== nt5dc3 (5'-nucleotidase domain-containing 3) in Danio rerio ==

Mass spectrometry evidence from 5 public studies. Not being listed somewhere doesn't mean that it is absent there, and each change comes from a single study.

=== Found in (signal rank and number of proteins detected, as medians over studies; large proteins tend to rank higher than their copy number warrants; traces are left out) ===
larval trunk | rank 2600 of 5700 (1 study)
PAC2 cells | rank 3300 of 6400 (1 study)
ventricle | rank 3100 of 5000 (1 study)
larva | rank 4100 of 6000 (1 study)
embryo | rank 4900 of 7700 (1 study)